## CRYAB Alpha-crystallin B chain in Bos taurus

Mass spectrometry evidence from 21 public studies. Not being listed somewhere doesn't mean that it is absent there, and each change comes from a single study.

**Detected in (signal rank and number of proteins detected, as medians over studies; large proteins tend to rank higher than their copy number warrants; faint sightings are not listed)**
vitreous humor	rank 19 of 1200 (1 study)
MDBK cells	rank 78 of 3100 (1 study)
MDBK cells (Bos taurus with Caprine alphaherpesvirus 1)	rank 81 of 3100 (1 study)
longissimus thoracis muscle	rank 40 of 600 (1 study)
kidney	rank 170 of 5200 (1 study)
skeletal muscle	rank 60 of 580 (2 studies, 38 to 83)
granulosa cells	rank 170 of 4100 (1 study)
cerebral cortex	rank 140 of 1200 (1 study)
endometrial epithelial cells	rank 180 of 1700 (1 study)
testis	rank 350 of 4400 (1 study)
anterior pituitary	rank 580 of 3800 (1 study)
arcuate nucleus	rank 680 of 4300 (1 study)
myoblasts	rank 1000 of 4800 (1 study)
rumen epithelium	rank 920 of 3000 (1 study)
corpus luteum	rank 1100 of 1700 (1 study)
submandibular gland	rank 1700 of 3100 (1 study)

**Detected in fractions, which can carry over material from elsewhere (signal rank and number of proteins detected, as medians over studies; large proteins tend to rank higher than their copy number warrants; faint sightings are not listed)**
lens cortex, insoluble fraction	rank 3 of 1200 (1 study)
lens cortex, soluble fraction	rank 3 of 710 (1 study)
vitreous humor, extracellular vesicles	rank 47 of 970 (1 study)
heart, mitochondria	rank 110 of 3500 (1 study)
liver, membranes	rank 150 of 1000 (1 study)
rod outer segments, membranes	rank 270 of 2900 (1 study)
ovarian medulla, decellularized extracellular matrix	rank 280 of 2200 (1 study)
oviduct, decellularized extracellular matrix	rank 320 of 2500 (1 study)
ovarian cortex, decellularized extracellular matrix	rank 380 of 1900 (1 study)
endometrium, decellularized extracellular matrix	rank 500 of 1900 (1 study)

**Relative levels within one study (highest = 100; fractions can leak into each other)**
ovarian medulla decellularized extracellular matrix 100, oviduct decellularized extracellular matrix 79, ovarian cortex decellularized extracellular matrix 61, endometrium decellularized extracellular matrix 42

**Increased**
conventional differentiation medium vs undifferentiated myoblasts in myoblast medium, in primary bovine myoblast lines derived from skeletal muscle and expanded in culture: 2.6× (n=2)

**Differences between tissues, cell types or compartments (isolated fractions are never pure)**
endometrium vs oviduct, in Bos taurus decellularized extracellular matrix: 1.7× lower (n=10)
outer cortex region 1 vs outer cortex region 2, in insoluble fraction of lens cortex fiber cells from bovine lenses: 1.5× higher (n=4)
ovarian cortex vs ovarian medulla, in Bos taurus decellularized extracellular matrix: 1.5× lower (n=10)